Title: Oryza sativa CML13, Probable calcium-binding protein CML13

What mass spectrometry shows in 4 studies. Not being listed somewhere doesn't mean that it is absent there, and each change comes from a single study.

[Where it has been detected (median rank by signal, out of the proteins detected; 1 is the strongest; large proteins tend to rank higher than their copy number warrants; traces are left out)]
- shoot (Oryza sativa with Rhizoctonia solani)  #1600 of 4300 (1 study)
- shoot  #1600 of 4300 (1 study)
- seed  #2800 of 6000 (1 study)
- leaf  #3200 of 6800 (2 studies, 2200 to 4200)

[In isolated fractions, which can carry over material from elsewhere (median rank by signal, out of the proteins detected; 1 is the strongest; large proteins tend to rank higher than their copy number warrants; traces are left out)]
- shoot, extracellular vesicles  #500 of 3900 (1 study)
- shoot, extracellular vesicles (Oryza sativa with Rhizoctonia solani)  #620 of 3300 (1 study)